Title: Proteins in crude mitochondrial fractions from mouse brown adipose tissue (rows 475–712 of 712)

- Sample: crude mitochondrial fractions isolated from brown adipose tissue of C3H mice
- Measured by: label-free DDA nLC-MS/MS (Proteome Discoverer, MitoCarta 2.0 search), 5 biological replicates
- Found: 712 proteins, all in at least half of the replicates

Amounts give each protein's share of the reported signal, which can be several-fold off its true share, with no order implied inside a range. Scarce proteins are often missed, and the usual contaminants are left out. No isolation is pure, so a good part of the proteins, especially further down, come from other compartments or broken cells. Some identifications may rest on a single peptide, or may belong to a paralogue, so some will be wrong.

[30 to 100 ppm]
- Aars2 [Q14CH7]
- Abcb10 [Q9JI39]
- Abcd2 [Q61285]
- Acox3 [Q9EPL9]
- Acsl4 [Q9QUJ7]
- Amt [Q8CFA2]
- Atpaf2 [Q91YY4]
- Bcl2l13 [P59017]
- Cbr2 [P08074]
- Cbr3 [Q8K354]
- Ccdc51 [Q3URS9]
- Ckmt1 [P30275]
- Cmc1 [Q9CPZ8]
- Cyp27a1 [Q9DBG1]
- D2hgdh [Q8CIM3]
- Dars2 [Q8BIP0]
- Dglucy [Q8BH86]
- Dnaja3 [Q99M87]
- Emc2 [Q9CRD2]
- Fundc2 [Q9D6K8]
- Fxn [O35943]
- Gadd45gip1 [Q9CR59]
- Hars2 [Q99KK9]
- Lonp2 [Q9DBN5]
- Mrpl13 [Q9D1P0]
- Mrpl18 [Q9CQL5]
- Mrpl21 [Q9D1N9]
- Mrpl22 [Q8BU88]
- Mrpl23 [O35972]
- Mrpl38 [Q8K2M0]
- Mrpl40 [Q9Z2Q5]
- Mrpl44 [Q9CY73]
- Mrpl45 [Q9D0Q7]
- Mrpl50 [Q8VDT9]
- Mrpl57 [Q9CQF8]
- Mrps17 [Q9CQE3]
- Mrps2 [Q924T2]
- Mtpap [Q9D0D3]
- Ndufa3 [Q9CQ91]
- NP_001140162
- Pdha2 [P35487]
- Pisd [Q8BSF4]
- Prdx2 [Q61171]
- Ptcd2 [Q8R3K3]
- Ptpmt1 [Q66GT5]
- Ptrh2 [Q8R2Y8]
- Slc25a32 [Q8BMG8]
- Slc25a46 [Q9CQS4]
- Sugct [Q7TNE1]
- Timm13 [P62075]
- Tmem177 [Q8BPE4]
- Tmlhe [Q91ZE0]
- Tomm22 [Q9CPQ3]
- Trmu [Q9DAT5]
- Tubb3 [Q9ERD7]
- Uqcc4 [Q6RUT7]
- Vdac3 [Q60931]

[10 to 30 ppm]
- Acsm1 [Q91VA0]
- Acyp2 [P56375]
- Aldh1b1 [Q9CZS1]
- Armc10 [Q9D0L7]
- Bcs1l [Q9CZP5]
- Bnip3 [O55003]
- Cars2 [Q8BYM8]
- Coa5 [Q99M07]
- Coa6 [Q8BGD8]
- Coq4 [Q8BGB8]
- Cpt1a [P97742]
- Dhrs7b [Q99J47]
- Dmac2l [Q9CRA7]
- Dnajc15 [Q78YY6]
- Fabp1 [P12710]
- Fam210a [Q8BGY7]
- Fdx2 [Q9CPW2]
- Fis1 [Q9CQ92]
- Foxred1 [Q3TQB2]
- Gars1 [Q9CZD3]
- Gatb [Q99JT1]
- Gatc [Q8CBY0]
- Gatm [Q9D964]
- Gcat [O88986]
- Gfer [P56213]
- Gk [Q64516]
- Gldc [Q91W43]
- Gpam [Q61586]
- Hdhd5 [Q91WM2]
- Hint1 [P70349]
- Hint3 [Q9CPS6]
- Hoga1 [Q9DCU9]
- Hscb [Q8K3A0]
- Immp2l [Q8BPT6]
- Isca2 [Q9DCB8]
- Lias [Q99M04]
- Lyplal1 [Q3UFF7]
- Lyrm7 [Q9DA03]
- Maoa [Q64133]
- Mff [Q6PCP5]
- Mfn1 [Q811U4]
- Mocs1 [Q5RKZ7]
- Mpv17 [P19258]
- Mrpl17 [Q9D8P4]
- Mrpl27 [Q99N92]
- Mrpl30 [Q9D7N6]
- Mrpl32 [Q9DCI9]
- Mrpl33 [Q9CQP0]
- Mrpl4 [Q9DCU6]
- Mrpl42 [Q9CPV3]
- Mrpl47 [Q8K2Y7]
- Mrpl55 [Q9CZ83]
- Mrps14 [Q9CR88]
- Mrps21 [P58059]
- Mrps24 [Q9CQV5]
- Mrps25 [Q9D125]
- Mrps5 [Q99N87]
- Mterf2 [Q8BKY8]
- Mtg1 [Q8R2R6]
- Mtnd4 [P03911]
- Ndufaf6 [A2AIL4]
- Ndufaf8 [A2AMZ4]
- Nipsnap1 [O55125]
- Nme3 [Q9WV85]
- NP_001028769
- NP_001185927
- NP_058561, GeneID:53415 Htatip2
- NP_058593
- NP_112419
- NP_598531
- Nudt13 [Q8JZU0]
- Nudt6 [Q8CH40]
- Nudt8 [Q9CR24]
- Opa3 [Q505D7]
- Oxld1 [Q9CR10]
- Pdf [S4R2K0]
- Ppox [P51175]
- Prdx4 [O08807]
- Prdx6 [O08709]
- Prodh [Q9WU79]
- Pycr2 [Q922Q4]
- Q0VG49, Uncharacterized protein C15orf61 homolog
- Rab5if [Q9CQT9]
- Rars2 [Q3U186]
- Rdh11 [Q9QYF1]
- Rmnd1 [Q8CI78]
- Selenoo [Q9DBC0]
- Sirt3 [Q8R104]
- Slc25a13 [Q9QXX4]
- Slc25a16 [Q8C0K5]
- Supv3l1 [Q80YD1]
- Synj2bp [Q9D6K5]
- Tars2 [Q3UQ84]
- Timm22 [Q9CQ85]
- Timmdc1 [Q8BUY5]
- Trmt10c [Q3UFY8]
- Txn2 [P97493]
- Txndc12 [Q9CQU0]
- Tysnd1 [Q9DBA6]
- Uqcc2 [Q9CQY6]
- Vars2 [Q3U2A8]
- Wars2 [Q9CYK1]

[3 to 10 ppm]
- Abhd10 [Q6PE15]
- Aco1 [P28271]
- Acsm5 [Q8BGA8]
- Agmat [A2AS89]
- Atp5mf [P56135]
- Chchd5 [Q9CQP3]
- Cisd2 [Q9CQB5]
- Comtd1 [Q8BIG7]
- Cox8a [Q64445]
- Cox8b [P48772]
- Cpox [P36552]
- Dguok [Q9QX60]
- Dut [Q9CQ43]
- Endog [O08600]
- Glrx2 [Q923X4]
- Gpi [P06745]
- Gpt2 [Q8BGT5]
- Kmo [Q91WN4]
- Lipt2 [Q9D009]
- Mars2 [Q499X9]
- Mgst3 [Q9CPU4]
- Mrpl10 [Q3TBW2]
- Mrps18b [Q99N84]
- Mrs2 [Q5NCE8]
- mt-Nd3 [P03899]
- Mthfs [Q9D110]
- Ndufa1 [O35683]
- Ndufaf7 [Q9CWG8]
- Nipsnap3b [Q9CQE1]
- Noa1 [Q9JJG9]
- NP_001074599, GeneID:239017 Ogdhl
- NP_001093208, GeneID:246738 Dnajc28
- NP_001164983, GeneID:380698 Obscn
- NP_780538, GeneID:103172 Chchd10
- Nubpl [Q9CWD8]
- Nucb2 [P81117]
- Paics [Q9DCL9]
- Pck2 [Q8BH04]
- Pdk3 [Q922H2]
- Pgam5 [Q8BX10]
- Pptc7 [Q6NVE9]
- Sdhaf1 [Q3U276]
- Slc25a15 [Q9WVD5]
- Slc25a23 [Q6GQS1]
- Slc25a31 [Q3V132]
- Slc25a36 [Q922G0]
- Spryd4 [Q91WK1]
- TCAIM [Q66JZ4]
- Tdrkh [Q80VL1]
- Tefm [Q5SSK3]
- Tfb1m [Q8JZM0]
- Them4 [Q3UUI3]
- Tmem65 [Q4VAE3]
- Triap1 [Q9D8Z2]
- Txnrd1 [Q9JMH6]

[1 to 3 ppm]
- Acacb [E9Q4Z2]
- Acox1 [Q9R0H0]
- Aldh1l1 [Q8R0Y6]
- Atp5mk [Q78IK2]
- Cox11 [Q6P8I6]
- Dcakd [Q8BHC4]
- Elac2 [Q80Y81]
- Flad1 [Q8R123]
- Mettl15 [Q9DCL4]
- mt-Nd2 [P03893]
- NP_001161448
- Nt5dc3 [Q3UHB1]
- Oma1 [Q9D8H7]
- Sfxn3 [Q91V61]
- Shmt1 [P50431]
- Slc25a29 [Q8BL03]
- Tmem205 [Q91XE8]

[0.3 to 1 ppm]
- Arf5 [P84084]
- Ca5a [P23589]
- Cyb5r1 [Q9DB73]
- Nags [Q8R4H7]
- Pdp1 [Q3UV70]
- Pxmp4 [Q9JJW0]
- Slc25a45 [Q8CFJ7]